== Mus musculus Lta4h – Leukotriene A-4 hydrolase [P24527] (entries 1 to 260 of 521) ==

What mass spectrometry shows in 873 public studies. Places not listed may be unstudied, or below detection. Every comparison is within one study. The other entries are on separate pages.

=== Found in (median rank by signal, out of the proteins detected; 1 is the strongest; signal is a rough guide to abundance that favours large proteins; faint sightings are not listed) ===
- blood myeloid cells; rank 37 of 6000 (1 study)
- bone marrow neutrophils; rank 40 of 3700 (4 studies, 13 to 150)
- lung neutrophils; rank 48 of 4000 (2 studies, 25 to 71)
- Hoxb8-derived neutrophils; rank 49 of 3900 (1 study)
- monocytic MDSCs; rank 37 of 1900 (1 study)
- lineage-negative bone marrow cells; rank 57 of 4000 (1 study)
- naive CD8+ T cells; rank 70 of 4700 (2 studies, 64 to 77)
- liver sinusoidal endothelial cells; rank 84 of 6500 (1 study)
- spleen T cells; rank 61 of 3300 (1 study)
- preosteoclasts; rank 80 of 5600 (1 study)
- AML cells; rank 86 of 5600 (1 study)
- liver endothelial cells; rank 80 of 4100 (1 study)
- bone marrow inflammatory monocytes; rank 110 of 6700 (1 study)
- glomeruli; rank 160 of 9700 (1 study)
- blood progenitor cells; rank 160 of 8300 (1 study)
- leukemia stem cells; rank 130 of 6100 (2 studies, 49 to 220)
- synovial fluid; rank 78 of 2000 (1 study)
- B16 cells; rank 140 of 5600 (1 study)
- natural killer cells; rank 120 of 4600 (2 studies, 61 to 180)
- calvaria; rank 120 of 4600 (1 study)
- forearm bone; rank 150 of 6400 (1 study)
- bone marrow; rank 99 of 2600 (5 studies, 39 to 190)
- naive CD4+ T cells; rank 120 of 3500 (4 studies, 82 to 190)
- bone marrow myeloid cells; rank 37 of 300 (1 study)
- bone marrow monocytes; rank 140 of 4100 (1 study)
- splenic CD4+ T cells; rank 95 of 1700 (1 study)
- pelvis; rank 180 of 6100 (1 study)
- blood basophils; rank 150 of 3700 (1 study)
- CD4+ T cells; rank 190 of 6100 (9 studies, middle half 76 to 290)
- Th2 cells; rank 230 of 7200 (2 studies, 220 to 240)
- jejunum; rank 190 of 4500 (4 studies, 150 to 510)
- spinal cord stem cell cultures; rank 200 of 4900 (1 study)
- hepatocellular carcinoma tumor; rank 99 of 1100 (1 study)
- activated B cells; rank 270 of 7800 (2 studies, 130 to 410)
- sublingual gland; rank 200 of 3900 (1 study)
- thymus; rank 280 of 7800 (3 studies, 75 to 300)
- spleen B cells; rank 240 of 5900 (2 studies, 240 to 250)
- T cells; rank 230 of 5100 (4 studies, 110 to 360)
- preMegE bone marrow progenitors; rank 210 of 4200 (1 study)
- induced regulatory T cells; rank 200 of 3800 (1 study)
- distal colon; rank 250 of 6000 (1 study)
- alveolar macrophages; rank 200 of 4000 (1 study)
- dendritic cells; rank 77 of 560 (1 study)
- small intestine; rank 240 of 5200 (3 studies, 140 to 340)
- LLC cells; rank 250 of 5500 (1 study)
- B cells; rank 260 of 6000 (3 studies, 180 to 370)
- T-cell blasts; rank 220 of 4100 (1 study)
- cancer-associated fibroblasts; rank 250 of 5500 (1 study)
- activated splenocytes; rank 250 of 5000 (1 study)
- lung tumor; rank 260 of 5000 (2 studies, 140 to 370)
- Ba/F3 cells; rank 260 of 4900 (3 studies, 140 to 500)
- lymph node T cells; rank 310 of 7000 (1 study)
- alveolar type 2 cells; rank 230 of 3700 (1 study)
- submandibular gland; rank 230 of 3900 (1 study)
- spleen; rank 290 of 6100 (13 studies, middle half 170 to 360)
- peritoneal mast cells; rank 260 of 4700 (1 study)
- diaphragm; rank 300 of 6100 (1 study)
- bone marrow pro/pre-B cells; rank 250 of 4200 (1 study)
- skin fibroblasts; rank 280 of 5400 (1 study)
- kidney abscess (Mus musculus with Staphylococcus aureus); rank 180 of 2100 (1 study)
- marginal zone B cells; rank 280 of 4900 (1 study)
- splenic marginal zone B cells; rank 290 of 4900 (1 study)
- spinal cord macrophages; rank 380 of 8400 (1 study)
- rectus femoris muscle; rank 220 of 2700 (1 study)
- peripheral nerve; rank 230 of 2900 (1 study)
- cecum; rank 270 of 4200 (1 study)
- proximal colon; rank 320 of 5900 (1 study)
- γδT17 cells; rank 330 of 6100 (1 study)
- cytotoxic T cells; rank 360 of 6600 (5 studies, 180 to 540)
- bEnd.3 cells; rank 320 of 5300 (2 studies, 240 to 400)
- glomerular endothelial cells; rank 280 of 4000 (1 study)
- lung fibroblasts; rank 380 of 7100 (1 study)
- preCFU-E bone marrow progenitors; rank 320 of 4400 (1 study)
- cortical thymic epithelial cells; rank 260 of 2900 (1 study)
- peritoneal exudate cells; rank 330 of 4700 (1 study)
- kidney glomerulus; rank 450 of 8800 (1 study)
- bone marrow-derived dendritic cells; rank 260 of 2900 (2 studies, 200 to 320)
- pre-B cells; rank 270 of 3000 (2 studies, 200 to 340)
- cochlea; rank 180 of 1300 (1 study)
- intestine; rank 390 of 6000 (4 studies, 71 to 1200)
- CD8+ T cells; rank 410 of 6500 (15 studies, middle half 200 to 650)
- myeloid-derived suppressor cells; rank 97 of 340 (1 study)
- large intestine; rank 470 of 7300 (1 study)
- ML-1 cells; rank 460 of 7000 (1 study)
- podocytes; rank 410 of 5500 (2 studies, 370 to 450)
- ileum; rank 220 of 1600 (3 studies, 210 to 380)
- lung; rank 400 of 5000 (22 studies, middle half 240 to 570)
- neural retina; rank 450 of 6200 (2 studies, 220 to 680)
- activated CD4+ T cells; rank 390 of 4600 (2 studies, 350 to 430)
- reprogrammed hepatocytes; rank 350 of 3800 (1 study)
- saliva; rank 300 of 2700 (1 study)
- TtT/GF cells; rank 260 of 2000 (1 study)
- embryo head; rank 500 of 7400 (1 study)
- spinal cord neural stem cells; rank 430 of 5400 (1 study)
- bone marrow-derived dendritic cells (Mus musculus with Murine coronavirus); rank 300 of 2600 (1 study)
- thoracic aorta; rank 530 of 7900 (1 study)
- cardiac outflow tract; rank 470 of 6200 (1 study)
- ventral tegmental area; rank 340 of 3200 (1 study)
- intestinal organoids; rank 410 of 4600 (3 studies, 370 to 640)
- lens fiber cells; rank 290 of 2300 (1 study)
- cortical astrocytes; rank 500 of 6500 (1 study)
- femur; rank 380 of 3700 (2 studies, 180 to 580)
- B16-F10 cells; rank 540 of 7400 (1 study)
- abscess interface (Mus musculus with Staphylococcus aureus); rank 290 of 2200 (1 study)
- midbrain; rank 460 of 5100 (1 study)
- colon; rank 370 of 3300 (12 studies, middle half 270 to 580)
- colon (Mus musculus with Citrobacter rodentium); rank 440 of 4700 (1 study)
- cortical cultures (Mus musculus with Human alphaherpesvirus 1); rank 420 of 4100 (1 study)
- cone photoreceptors; rank 220 of 1100 (1 study)
- brain endothelial cells; rank 400 of 3700 (6 studies, 84 to 590)
- iKras PDAC cells; rank 470 of 5100 (1 study)
- Hoxb8 progenitor cells; rank 460 of 4800 (1 study)
- bronchoalveolar lavage fluid; rank 290 of 1900 (2 studies, 250 to 340)
- cortical cultures; rank 440 of 4200 (1 study)
- C2C12 cells; rank 530 of 6100 (2 studies, 490 to 580)
- pancreatic islets; rank 520 of 5700 (6 studies, 160 to 860)
- prefrontal cortex; rank 510 of 5600 (4 studies, 400 to 600)
- hematopoietic stem cells; rank 270 of 1500 (3 studies, 200 to 340)
- ear dermis; rank 300 of 2000 (1 study)
- reticulocytes; rank 310 of 2000 (1 study)
- ovary; rank 580 of 6900 (2 studies, 240 to 920)
- NCU10K cells; rank 420 of 3600 (1 study)
- right atrium; rank 520 of 5500 (2 studies, 370 to 670)
- LM3 cells; rank 540 of 5800 (1 study)
- peritoneal macrophages; rank 590 of 6800 (1 study)
- stomach; rank 630 of 7700 (3 studies, 500 to 900)
- muscle; rank 420 of 3500 (2 studies, 270 to 580)
- NSC-34 cells; rank 570 of 6300 (1 study)
- testis; rank 520 of 5200 (9 studies, middle half 360 to 700)
- microglia; rank 550 of 5600 (10 studies, middle half 450 to 900)
- paw skin; rank 610 of 6900 (2 studies, 590 to 640)
- gonadal adipose tissue; rank 590 of 6400 (1 study)
- epididymal white adipose tissue; rank 510 of 4800 (5 studies, 180 to 880)
- nucleus pulposus; rank 500 of 4300 (1 study)
- intestinal epithelial cells; rank 660 of 7300 (1 study)
- quadriceps muscle; rank 430 of 3100 (3 studies, 420 to 760)
- Th17 cells; rank 520 of 4600 (2 studies, 490 to 560)
- left atrium; rank 570 of 5300 (2 studies, 400 to 740)
- pancreas; rank 540 of 4800 (4 studies, 350 to 700)
- embryonic cerebral cortex; rank 620 of 6200 (2 studies, 120 to 1100)
- retina; rank 440 of 3000 (16 studies, middle half 220 to 650)
- sciatic nerve; rank 590 of 5500 (6 studies, 240 to 1400)
- colonic mucus; rank 310 of 1500 (1 study)
- cortico-hippocampal neurons; rank 500 of 3800 (1 study)
- CGR8 cells; rank 630 of 6000 (1 study)
- pericytes; rank 570 of 5000 (1 study)
- back skin dermis; rank 350 of 1900 (1 study)
- subcutaneous white adipose tissue; rank 640 of 6100 (3 studies, 630 to 920)
- IMG microglial cells; rank 730 of 7700 (2 studies, 500 to 960)
- embryonic heart ventricle; rank 180 of 500 (1 study)
- retinal progenitor cells; rank 580 of 4700 (1 study)
- lens; rank 470 of 3100 (2 studies, 400 to 540)
- NIH-3T3 cells; rank 560 of 4300 (9 studies, middle half 490 to 680)
- mesangial cells; rank 500 of 3500 (1 study)
- immortalized macrophages; rank 600 of 4900 (1 study)
- forebrain; rank 590 of 4700 (2 studies, 170 to 1000)
- muscle satellite cells; rank 450 of 2700 (1 study)
- small intestine epithelium; rank 570 of 4200 (2 studies, 430 to 710)
- kidney; rank 630 of 5100 (27 studies, middle half 480 to 910)
- MutuDC cells; rank 710 of 6400 (1 study)
- intestinal villus; rank 290 of 1000 (1 study)
- RAW264.7 cells (Mus musculus with Streptococcus suis); rank 480 of 2800 (1 study)
- spermatocytes; rank 760 of 7000 (1 study)
- thalamus; rank 660 of 5200 (2 studies, 600 to 710)
- fibroblasts; rank 740 of 6400 (2 studies, 410 to 1100)
- brain interstitial fluid; rank 210 of 510 (1 study)
- anterior presomitic mesoderm; rank 810 of 7500 (1 study)
- posterior presomitic mesoderm; rank 810 of 7400 (1 study)
- Hoxb8-derived macrophages; rank 680 of 5100 (2 studies, 340 to 1000)
- dentate gyrus granule cell layer; rank 580 of 3700 (1 study)
- tenocytes; rank 750 of 6200 (1 study)
- intestinal juice; rank 180 of 360 (1 study)
- rod photoreceptors; rank 310 of 1100 (1 study)
- gonadal white adipose tissue; rank 310 of 1000 (1 study)
- sperm; rank 630 of 4200 (3 studies, 460 to 880)
- neocortex; rank 700 of 5100 (1 study)
- somites; rank 850 of 7500 (1 study)
- tear fluid; rank 350 of 1300 (2 studies, 160 to 540)
- MPC3 cells; rank 500 of 2500 (1 study)
- cultured microglia; rank 830 of 7000 (1 study)
- subcutaneous adipose tissue; rank 780 of 6200 (2 studies, 730 to 830)
- Paneth cells; rank 670 of 4600 (1 study)
- dorsal root ganglion macrophages; rank 430 of 1900 (1 study)
- Hoxb8-FL cells; rank 510 of 2600 (1 study)
- kidney (Mus musculus with Mouse kidney parvovirus); rank 460 of 2100 (1 study)
- dorsal root ganglion; rank 890 of 7900 (3 studies, 380 to 1000)
- Paneth cells (Mus musculus with Salmonella enterica); rank 680 of 4600 (1 study)
- splenic red pulp macrophages; rank 810 of 6400 (1 study)
- LSK hematopoietic stem and progenitor cells; rank 400 of 1500 (1 study)
- hypothalamus; rank 640 of 3900 (9 studies, middle half 590 to 1000)
- striatum; rank 720 of 4900 (10 studies, middle half 590 to 1100)
- brain; rank 680 of 4400 (46 studies, middle half 480 to 910)
- head; rank 780 of 5800 (1 study)
- liver; rank 710 of 4800 (91 studies, middle half 530 to 920)
- gastruloids; rank 730 of 5000 (1 study)
- neural progenitor cells; rank 710 of 4600 (2 studies, 350 to 1100)
- colon epithelium (Mus musculus with Citrobacter rodentium); rank 830 of 6300 (1 study)
- cerebral cortex; rank 710 of 4500 (15 studies, middle half 410 to 1100)
- embryo; rank 800 of 5700 (1 study)
- heart infarct border zone; rank 580 of 2900 (1 study)
- flexor digitorum brevis muscle; rank 440 of 1700 (1 study)
- lung adenocarcinoma cells; rank 800 of 5500 (1 study)
- aorta; rank 570 of 2800 (6 studies, 370 to 830)
- cortical GFP-negative cells; rank 690 of 3900 (2 studies, 270 to 1100)
- ileum (Mus musculus with Schistosoma mansoni); rank 360 of 1100 (1 study)
- calvarial osteoblasts; rank 770 of 4800 (1 study)
- MH22a cells; rank 880 of 6300 (1 study)
- colon epithelial cells; rank 760 of 4700 (5 studies, 410 to 1100)
- spinal cord; rank 640 of 3300 (5 studies, 470 to 1300)
- extensor digitorum longus muscle; rank 660 of 3400 (2 studies, 400 to 910)
- gonadal white adipocytes; rank 990 of 7600 (1 study)
- visceral adipose tissue; rank 900 of 6300 (2 studies, 700 to 1100)
- corpus callosum; rank 810 of 5100 (2 studies, 680 to 940)
- right ventricle; rank 790 of 4800 (4 studies, 620 to 980)
- activated T cells; rank 550 of 2300 (1 study)
- pluripotent stem cells; rank 970 of 7000 (1 study)
- skeletal muscle; rank 660 of 3200 (16 studies, middle half 540 to 960)
- pancreatic cancer organoids; rank 840 of 5100 (1 study)
- Neuro-2a cells; rank 980 of 6900 (3 studies, 500 to 1400)
- left ventricle; rank 800 of 4600 (7 studies, 240 to 960)
- neuroblastoma tumor; rank 1100 of 8200 (2 studies, 840 to 1300)
- round spermatids; rank 940 of 6100 (2 studies, 900 to 980)
- hippocampus; rank 780 of 4100 (46 studies, middle half 560 to 970)
- cecal contents (microbial community with Mus musculus); rank 520 of 1800 (1 study)
- small mesenteric artery; rank 400 of 1100 (1 study)
- urine; rank 440 of 1300 (2 studies, 280 to 600)
- skin; rank 630 of 2600 (4 studies, 460 to 1300)
- soleus muscle; rank 720 of 3500 (8 studies, middle half 510 to 1100)
- glomerulus; rank 800 of 4200 (5 studies, 260 to 1600)
- spermatogonia; rank 960 of 5900 (2 studies, 800 to 1100)
- CT26 cells; rank 570 of 2100 (1 study)
- seminal vesicle; rank 300 of 560 (1 study)
- cerebellum; rank 760 of 3600 (11 studies, middle half 710 to 900)
- embryonic fibroblasts; rank 910 of 5300 (24 studies, middle half 710 to 1100)
- intestinal dendritic cells; rank 300 of 580 (1 study)
- prostate; rank 710 of 3100 (2 studies, 670 to 760)
- E0771 cells; rank 1000 of 6000 (1 study)
- gastrocnemius muscle; rank 720 of 3100 (6 studies, 560 to 970)
- feces (microbial community with Mus musculus); rank 360 of 750 (1 study)
- C2C12 myoblasts; rank 540 of 1700 (1 study)
- hematopoietic progenitor cells; rank 1100 of 6600 (1 study)
- neural stem cells; rank 780 of 3600 (4 studies, 480 to 1400)
- adipose tissue; rank 1100 of 6500 (1 study)
- kidney tubules; rank 1000 of 6100 (2 studies, 840 to 1200)
- nucleus accumbens; rank 570 of 1900 (3 studies, 510 to 650)
- back skin; rank 790 of 3600 (1 study)
- lymph node fibroblastic reticular cells; rank 700 of 2800 (1 study)
- forepaw; rank 780 of 3500 (1 study)
- muscle stem cells; rank 1000 of 5900 (2 studies, 370 to 1700)
- heart left ventricle; rank 720 of 2900 (7 studies, 240 to 1100)
- cultured hippocampal neurons; rank 900 of 4400 (1 study)
- heart; rank 830 of 3700 (33 studies, middle half 690 to 1000)
- bone marrow-derived macrophages; rank 820 of 3600 (13 studies, middle half 440 to 860)
- mIMCD-3 cells; rank 970 of 5100 (2 studies, 590 to 1400)
- triceps brachii muscle; rank 620 of 2000 (1 study)
- N9 microglia; rank 1100 of 6300 (1 study)
- lacrimal gland; rank 540 of 1500 (1 study)
- olfactory bulb; rank 850 of 3600 (3 studies, 300 to 1500)
- embryonic stem cells; rank 1000 of 5000 (25 studies, middle half 820 to 1200)
- CLU177 cells; rank 910 of 4100 (1 study)